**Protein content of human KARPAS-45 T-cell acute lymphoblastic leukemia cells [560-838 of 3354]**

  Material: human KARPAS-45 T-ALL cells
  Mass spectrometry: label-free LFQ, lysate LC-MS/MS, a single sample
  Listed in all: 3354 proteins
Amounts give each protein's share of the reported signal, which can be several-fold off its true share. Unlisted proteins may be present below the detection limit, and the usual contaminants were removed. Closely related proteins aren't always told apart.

gene_name	accession	description	amount (%)
RPN2	P04844	Dolichyl-diphosphooligosaccharide--protein glycosyltransferase subunit 2	0.029
VPS35	Q96QK1	Vacuolar protein sorting-associated protein 35	0.029
GSR	P00390	Glutathione reductase, mitochondrial	0.029
CPSF6	Q16630	Cleavage and polyadenylation specificity factor subunit 6	0.028
TYMS	P04818	Thymidylate synthase	0.028
PSMD3	O43242	26S proteasome non-ATPase regulatory subunit 3	0.028
PSMD7	P51665	26S proteasome non-ATPase regulatory subunit 7	0.028
PSMD10	O75832	26S proteasome non-ATPase regulatory subunit 10	0.028
PSMD6	Q15008	26S proteasome non-ATPase regulatory subunit 6	0.028
HPRT1	P00492	Hypoxanthine-guanine phosphoribosyltransferase	0.028
PIN1/PIN1P1	Q13526	Peptidyl-prolyl cis-trans isomerase NIMA-interacting 1	0.028
COX5A	P20674	Cytochrome c oxidase subunit 5A, mitochondrial	0.028
HUWE1	Q7Z6Z7	E3 ubiquitin-protein ligase HUWE1	0.028
UBE2V1	Q13404	Ubiquitin-conjugating enzyme E2 variant 1	0.028
GLOD4	Q9HC38	Glyoxalase domain-containing protein 4	0.028
SLC25A6	P12236	ADP/ATP translocase 3	0.028
RPS17	P08708	Small ribosomal subunit protein eS17	0.027
SSBP1	Q04837	Single-stranded DNA-binding protein, mitochondrial	0.027
TRA2B	P62995	Transformer-2 protein homolog beta	0.027
ANXA7	P20073	Annexin A7	0.027
SCP2	P22307	Sterol carrier protein 2	0.027
SNRNP40	Q96DI7	U5 small nuclear ribonucleoprotein 40 kDa protein	0.027
PPM1G	O15355	Protein phosphatase 1G	0.027
PSMC6	P62333	26S proteasome regulatory subunit 10B	0.027
SMU1	Q2TAY7	WD40 repeat-containing protein SMU1	0.027
EIF3M	Q7L2H7	Eukaryotic translation initiation factor 3 subunit M	0.027
QARS1	P47897	Glutamine--tRNA ligase	0.027
MPRIP	Q6WCQ1	Myosin phosphatase Rho-interacting protein	0.027
TUBA1C	Q9BQE3	Tubulin alpha-1C chain	0.027
GCN1	Q92616	Stalled ribosome sensor GCN1	0.027
DCK	P27707	Deoxycytidine kinase	0.027
LRRC59	Q96AG4	Leucine-rich repeat-containing protein 59	0.027
SERBP1	Q8NC51	SERPINE1 mRNA-binding protein 1	0.027
EIF3D	O15371	Eukaryotic translation initiation factor 3 subunit D	0.027
RECQL	P46063	ATP-dependent DNA helicase Q1	0.027
FKBP1A	P62942	Peptidyl-prolyl cis-trans isomerase FKBP1A	0.026
RPS7	P62081	Small ribosomal subunit protein eS7	0.026
PDHB	P11177	Pyruvate dehydrogenase E1 component subunit beta, mitochondrial	0.026
ACAT2	Q9BWD1	Acetyl-CoA acetyltransferase, cytosolic	0.026
SMARCA4	P51532	SWI/SNF-related matrix-associated actin-dependent regulator of chromatin subfamily A member 4	0.026
MAPK1	P28482	Mitogen-activated protein kinase 1	0.026
RPL38	P63173	Large ribosomal subunit protein eL38	0.026
ELOB	Q15370	Elongin-B	0.026
COX4I1	P13073	Cytochrome c oxidase subunit 4 isoform 1, mitochondrial	0.026
EDC4	Q6P2E9	Enhancer of mRNA-decapping protein 4	0.026
WARS1	P23381	Tryptophan--tRNA ligase, cytoplasmic	0.026
CDC37	Q16543	Hsp90 co-chaperone Cdc37	0.026
STAT3	P40763	Signal transducer and activator of transcription 3	0.026
AIMP1	Q12904	Aminoacyl tRNA synthase complex-interacting multifunctional protein 1	0.026
CYRIB	Q9NUQ9	CYFIP-related Rac1 interactor B	0.026
NUDT5	Q9UKK9	ADP-sugar pyrophosphatase	0.026
RPL27A	P46776	Large ribosomal subunit protein uL15	0.025
LTA4H	P09960	Leukotriene A-4 hydrolase	0.025
BCLAF1	Q9NYF8	Bcl-2-associated transcription factor 1	0.025
HAT1	O14929	Histone acetyltransferase type B catalytic subunit	0.025
RAP1GDS1	P52306	Rap1 GTPase-GDP dissociation stimulator 1	0.025
MAP2K2	P36507	Dual specificity mitogen-activated protein kinase kinase 2	0.025
PRKAR1A	P10644	cAMP-dependent protein kinase type I-alpha regulatory subunit	0.025
SRP72	O76094	Signal recognition particle subunit SRP72	0.025
ASF1A	Q9Y294	Histone chaperone ASF1A	0.025
KDM1A	O60341	Lysine-specific histone demethylase 1A	0.025
SHMT1	P34896	Serine hydroxymethyltransferase, cytosolic	0.025
CHORDC1	Q9UHD1	Cysteine and histidine-rich domain-containing protein 1	0.025
UBE2L3	P68036	Ubiquitin-conjugating enzyme E2 L3	0.025
OTUB1	Q96FW1	Ubiquitin thioesterase OTUB1	0.025
MARCKSL1	P49006	MARCKS-related protein	0.024
USO1/DENND4C	O60763	General vesicular transport factor p115	0.024
LMAN1	P49257	Protein ERGIC-53	0.024
METAP2	P50579	Methionine aminopeptidase 2	0.024
HP1BP3	Q5SSJ5	Heterochromatin protein 1-binding protein 3	0.024
RPL14	P50914	Large ribosomal subunit protein eL14	0.024
LRRC47	Q8N1G4	Leucine-rich repeat-containing protein 47	0.024
FUBP3	Q96I24	Far upstream element-binding protein 3	0.024
SNRPC	P09234	U1 small nuclear ribonucleoprotein C	0.024
RAC2	P15153	Ras-related C3 botulinum toxin substrate 2	0.024
LONP1	P36776	Lon protease homolog, mitochondrial	0.024
ME2	P23368	NAD-dependent malic enzyme, mitochondrial	0.024
HNRNPUL1	Q9BUJ2	Heterogeneous nuclear ribonucleoprotein U-like protein 1	0.024
SAR1A	Q9NR31	Small COPII coat GTPase SAR1A	0.024
ABCF1	Q8NE71	ATP-binding cassette sub-family F member 1	0.024
RPL35	P42766	Large ribosomal subunit protein uL29	0.024
RAP1B/RAP1BL	P61224	Ras-related protein Rap-1b	0.024
SARS1	P49591	Serine--tRNA ligase, cytoplasmic	0.024
DLAT	P10515	Dihydrolipoyllysine-residue acetyltransferase component of pyruvate dehydrogenase complex, mitochondrial	0.023
COPS4	Q9BT78	COP9 signalosome complex subunit 4	0.023
DLD	P09622	Dihydrolipoyl dehydrogenase, mitochondrial	0.023
EIF4G2	P78344	Eukaryotic translation initiation factor 4 gamma 2	0.023
EIF1	P41567	Eukaryotic translation initiation factor 1	0.023
ATP2A3	Q93084	Sarcoplasmic/endoplasmic reticulum calcium ATPase 3	0.023
TARDBP	Q13148	TAR DNA-binding protein 43	0.023
BTF3	P20290	Transcription factor BTF3	0.023
UGP2	Q16851	UTP--glucose-1-phosphate uridylyltransferase	0.023
NOP56	O00567	Nucleolar protein 56	0.023
AP2B1	P63010	AP-2 complex subunit beta	0.023
ALDH9A1	P49189	4-trimethylaminobutyraldehyde dehydrogenase	0.023
PSMB2	P49721	Proteasome subunit beta type-2	0.023
RPL13A/RPL13AP3	P40429	Large ribosomal subunit protein uL13	0.023
RPS27	P42677	Small ribosomal subunit protein eS27	0.023
RAE1	P78406	mRNA export factor RAE1	0.023
DBNL	Q9UJU6	Drebrin-like protein	0.023
DDX21	Q9NR30	Nucleolar RNA helicase 2	0.023
DYNLL1	P63167	Dynein light chain 1, cytoplasmic	0.022
ADSS2/ADSS1	P30520	Adenylosuccinate synthetase isozyme 2	0.022
NSUN2	Q08J23	RNA cytosine C(5)-methyltransferase NSUN2	0.022
SEC13	P55735	Protein SEC13 homolog	0.022
SART3	Q15020	Spliceosome associated factor 3, U4/U6 recycling protein	0.022
CSNK2A1/CSNK2A3	P68400	Casein kinase II subunit alpha	0.022
MANF	P55145	Mesencephalic astrocyte-derived neurotrophic factor	0.022
CNN2	Q99439	Calponin-2	0.022
GSTO1	P78417	Glutathione S-transferase omega-1	0.022
EIF2S2	P20042	Eukaryotic translation initiation factor 2 subunit 2	0.022
ARPC5	O15511	Actin-related protein 2/3 complex subunit 5	0.022
PDHA1/PDHA2	P08559	Pyruvate dehydrogenase E1 component subunit alpha, somatic form, mitochondrial	0.022
RPS15	P62841	Small ribosomal subunit protein uS19	0.022
SUPT5H	O00267	Transcription elongation factor SPT5	0.022
DBI	P07108	Acyl-CoA-binding protein	0.022
CTBP1	Q13363	C-terminal-binding protein 1	0.022
PGLS	O95336	6-phosphogluconolactonase	0.022
SUGT1	Q9Y2Z0	Protein SGT1 homolog	0.022
RPS10/RPS10P5	P46783	Small ribosomal subunit protein eS10	0.022
ABCE1	P61221	ATP-binding cassette sub-family E member 1	0.022
SKP1	P63208	S-phase kinase-associated protein 1	0.022
TOP2B	Q02880	DNA topoisomerase 2-beta	0.022
ARID1A	O14497	AT-rich interactive domain-containing protein 1A	0.022
PITPNB	P48739	Phosphatidylinositol transfer protein beta isoform	0.022
CPNE3/CPNE8/CPNE5/…	O75131	Copine-3	0.022
STAT1	P42224	Signal transducer and activator of transcription 1-alpha/beta	0.022
IDH3A	P50213	Isocitrate dehydrogenase [NAD] subunit alpha, mitochondrial	0.022
ARCN1	P48444	Coatomer subunit delta	0.022
ATXN2L	Q8WWM7	Ataxin-2-like protein	0.022
UBAP2L	Q14157	Ubiquitin-associated protein 2-like	0.022
RPS24	P62847	Small ribosomal subunit protein eS24	0.021
TRAP1	Q12931	Heat shock protein 75 kDa, mitochondrial	0.021
NAA15	Q9BXJ9	N-alpha-acetyltransferase 15, NatA auxiliary subunit	0.021
ATP1A1/ATP1A2/ATP1A4/…	P05023	Sodium/potassium-transporting ATPase subunit alpha-1	0.021
STK26/STK25	Q9P289	Serine/threonine-protein kinase 26	0.021
LSM2	Q9Y333	U6 snRNA-associated Sm-like protein LSm2	0.021
ATAD3A/ATAD3C	Q9NVI7	ATPase family AAA domain-containing protein 3A	0.021
PREP	P48147	Prolyl endopeptidase	0.021
CORO1C/CORO6	Q9ULV4	Coronin-1C	0.021
PSMD12	O00232	26S proteasome non-ATPase regulatory subunit 12	0.021
RAB5C	P51148	Ras-related protein Rab-5C	0.021
PGM1	P36871	Phosphoglucomutase-1	0.021
PABPN1/BCL2L2/PABPN1L	Q86U42	Polyadenylate-binding protein 2	0.021
RRM2/RRM2B	P31350	Ribonucleoside-diphosphate reductase subunit M2	0.021
ANXA11/ANXA13	P50995	Annexin A11	0.021
SNRPD1	P62314	Small nuclear ribonucleoprotein Sm D1	0.021
RPA2	P15927	Replication protein A 32 kDa subunit	0.021
PSME3	P61289	Proteasome activator complex subunit 3	0.021
PSMD14	O00487	26S proteasome non-ATPase regulatory subunit 14	0.021
XPO5	Q9HAV4	Exportin-5	0.021
SNX1	Q13596	Sorting nexin-1	0.02
FARSB	Q9NSD9	Phenylalanine--tRNA ligase beta subunit	0.02
G3BP2	Q9UN86	Ras GTPase-activating protein-binding protein 2	0.02
GLRX3	O76003	Glutaredoxin-3	0.02
DIAPH1	O60610	Protein diaphanous homolog 1	0.02
RPL24	P83731	Large ribosomal subunit protein eL24	0.02
PSMD4	P55036	26S proteasome non-ATPase regulatory subunit 4	0.02
MYO1G	B0I1T2	Unconventional myosin-Ig	0.02
SMARCC2	Q8TAQ2	SWI/SNF complex subunit SMARCC2	0.02
FKBP3	Q00688	Peptidyl-prolyl cis-trans isomerase FKBP3	0.02
SLFN5/SLFN12/SLFN13/…	Q08AF3	Schlafen family member 5	0.02
SRSF9	Q13242	Serine/arginine-rich splicing factor 9	0.02
SRSF11	Q05519	Serine/arginine-rich splicing factor 11	0.02
DYNC1I2	Q13409	Cytoplasmic dynein 1 intermediate chain 2	0.02
CKAP5	Q14008	Cytoskeleton-associated protein 5	0.02
DDX19A/DDX19B/DDX25	Q9NUU7	ATP-dependent RNA helicase DDX19A	0.02
UBA6	A0AVT1	Ubiquitin-like modifier-activating enzyme 6	0.02
CD2AP	Q9Y5K6	CD2-associated protein	0.02
TNPO1	Q92973	Transportin-1	0.02
DNMT1	P26358	DNA (cytosine-5)-methyltransferase 1	0.02
TMED10	P49755	Transmembrane emp24 domain-containing protein 10	0.02
CLIC4	Q9Y696	Chloride intracellular channel protein 4	0.02
RPL26	P61254	Large ribosomal subunit protein uL24	0.02
CTSD	P07339	Cathepsin D	0.019
CCAR1	Q8IX12	Cell division cycle and apoptosis regulator protein 1	0.019
SNRPA1	P09661	U2 small nuclear ribonucleoprotein A'	0.019
RPL31	P62899	Large ribosomal subunit protein eL31	0.019
HDAC2	Q92769	Histone deacetylase 2	0.019
NCAPH	Q15003	Condensin complex subunit 2	0.019
CSNK2B	P67870	Casein kinase II subunit beta	0.019
CAPZA2	P47755	F-actin-capping protein subunit alpha-2	0.019
RTRAF	Q9Y224	RNA transcription, translation and transport factor protein	0.019
HCLS1	P14317	Hematopoietic lineage cell-specific protein	0.019
ZAP70	P43403	Tyrosine-protein kinase ZAP-70	0.019
COX5B	P10606	Cytochrome c oxidase subunit 5B, mitochondrial	0.019
PNN	Q9H307	Pinin	0.019
RPS5	P46782	Small ribosomal subunit protein uS7	0.019
PSIP1	O75475	PC4 and SFRS1-interacting protein	0.019
PABPC4/PABPC4L	Q13310	Polyadenylate-binding protein 4	0.019
COPE	O14579	Coatomer subunit epsilon	0.019
CAPN1	P07384	Calpain-1 catalytic subunit	0.019
HSPB1	P04792	Heat shock protein beta-1	0.019
NUCB2	P80303	Nucleobindin-2	0.019
KIF11	P52732	Kinesin-like protein KIF11	0.019
DNAJA2	O60884	DnaJ homolog subfamily A member 2	0.019
PHF5A	Q7RTV0	PHD finger-like domain-containing protein 5A	0.019
MYL3	P08590	Myosin light chain 3	0.019
TTLL12	Q14166	Tubulin--tyrosine ligase-like protein 12	0.019
BLMH	Q13867	Bleomycin hydrolase	0.019
CDC5L	Q99459	Cell division cycle 5-like protein	0.019
SMARCE1	Q969G3	SWI/SNF-related matrix-associated actin-dependent regulator of chromatin subfamily E member 1	0.019
ELMO1	Q92556	Engulfment and cell motility protein 1	0.019
SF1	Q15637	Splicing factor 1	0.019
RPLP1	P05386	Large ribosomal subunit protein P1	0.019
EIF3K	Q9UBQ5	Eukaryotic translation initiation factor 3 subunit K	0.019
DNAJC7	Q99615	DnaJ homolog subfamily C member 7	0.019
DCTN2	Q13561	Dynactin subunit 2	0.019
TPD52	P55327	Tumor protein D52	0.018
TP53	P04637	Cellular tumor antigen p53	0.018
COPS6	Q7L5N1	COP9 signalosome complex subunit 6	0.018
MAP4	P27816	Microtubule-associated protein 4	0.018
CYB5R3	P00387	NADH-cytochrome b5 reductase 3	0.018
ATP5PF	P18859	ATP synthase peripheral stalk subunit F6, mitochondrial	0.018
ERAP1	Q9NZ08	Endoplasmic reticulum aminopeptidase 1	0.018
HMGN5	P82970	High mobility group nucleosome-binding domain-containing protein 5	0.018
CALU	O43852	Calumenin	0.018
GRB2	P62993	Growth factor receptor-bound protein 2	0.018
CPNE1	Q99829	Copine-1	0.018
DNM2	P50570	Dynamin-2	0.018
TUBB6	Q9BUF5	Tubulin beta-6 chain	0.018
ERAP2	Q6P179	Endoplasmic reticulum aminopeptidase 2	0.018
EIF3G	O75821	Eukaryotic translation initiation factor 3 subunit G	0.018
RANGAP1	P46060	Ran GTPase-activating protein 1	0.018
JPT1	Q9UK76	Jupiter microtubule associated homolog 1	0.018
NCBP1	Q09161	Nuclear cap-binding protein subunit 1	0.018
AIFM1	O95831	Apoptosis-inducing factor 1, mitochondrial	0.018
RAVER1	Q8IY67	Ribonucleoprotein PTB-binding 1	0.018
ENO2	P09104	Gamma-enolase	0.018
RBM25	P49756	RNA-binding protein 25	0.018
NDUFS1	P28331	NADH-ubiquinone oxidoreductase 75 kDa subunit, mitochondrial	0.018
XRN2	Q9H0D6	5'-3' exoribonuclease 2	0.018
CBFB	Q13951	Core-binding factor subunit beta	0.018
SORD	Q00796	Sorbitol dehydrogenase	0.018
RNPEP	Q9H4A4	Aminopeptidase B	0.018
UCHL5	Q9Y5K5	Ubiquitin carboxyl-terminal hydrolase isozyme L5	0.018
RAB6A/RAB6B/RAB6C	P20340	Ras-related protein Rab-6A	0.018
PPIH	O43447	Peptidyl-prolyl cis-trans isomerase H	0.018
ERP29	P30040	Endoplasmic reticulum resident protein 29	0.018
RPS29	P62273	Small ribosomal subunit protein uS14	0.018
GOT1	P17174	Aspartate aminotransferase, cytoplasmic	0.018
EIF1AY	O14602	Eukaryotic translation initiation factor 1A, Y-chromosomal	0.018
FXR1	P51114	RNA-binding protein FXR1	0.018
ETF1	P62495	Eukaryotic peptide chain release factor subunit 1	0.018
EHD1	Q9H4M9	EH domain-containing protein 1	0.018
U2SURP	O15042	U2 snRNP-associated SURP motif-containing protein	0.018
ADSL	P30566	Adenylosuccinate lyase	0.017
FERMT3	Q86UX7	Fermitin family homolog 3	0.017
NUP50	Q9UKX7	Nuclear pore complex protein Nup50	0.017
NSF	P46459	Vesicle-fusing ATPase	0.017
TIAL1	Q01085	Nucleolysin TIAR	0.017
NEDD4	P46934	E3 ubiquitin-protein ligase NEDD4	0.017
IQGAP1	P46940	Ras GTPase-activating-like protein IQGAP1	0.017
RPL19	P84098	Large ribosomal subunit protein eL19	0.017
DCTN1	Q14203	Dynactin subunit 1	0.017
SNRPE	P62304	Small nuclear ribonucleoprotein E	0.017
CYFIP2	Q96F07	Cytoplasmic FMR1-interacting protein 2	0.017
TXNDC17	Q9BRA2	Thioredoxin domain-containing protein 17	0.017
ATP6V1A	P38606	V-type proton ATPase catalytic subunit A	0.017
PEPD	P12955	Xaa-Pro dipeptidase	0.017
PFKL	P17858	ATP-dependent 6-phosphofructokinase, liver type	0.017
RPA3	P35244	Replication protein A 14 kDa subunit	0.017
PPP5C	P53041	Serine/threonine-protein phosphatase 5	0.017
CARHSP1	Q9Y2V2	Calcium-regulated heat-stable protein 1	0.017
UBE2K	P61086	Ubiquitin-conjugating enzyme E2 K	0.017
STAT5B	P51692	Signal transducer and activator of transcription 5B	0.017
RNPS1	Q15287	RNA-binding protein with serine-rich domain 1	0.017
BSG	P35613	Basigin	0.017
PRMT5	O14744	Protein arginine N-methyltransferase 5	0.017
EIF3J	O75822	Eukaryotic translation initiation factor 3 subunit J	0.017
RFC5	P40937	Replication factor C subunit 5	0.017
CNDP2	Q96KP4	Cytosolic non-specific dipeptidase	0.017
PSMD8	P48556	26S proteasome non-ATPase regulatory subunit 8	0.017
HMGB3	O15347	High mobility group protein B3	0.017
APRT	P07741	Adenine phosphoribosyltransferase	0.017
RANBP2/RGPD5/RGPD4	P49792	E3 SUMO-protein ligase RanBP2	0.017
CNOT1	A5YKK6	CCR4-NOT transcription complex subunit 1	0.017
DLST	P36957	Dihydrolipoyllysine-residue succinyltransferase component of 2-oxoglutarate dehydrogenase complex, mitochondrial	0.017
ECHS1	P30084	Enoyl-CoA hydratase, mitochondrial	0.016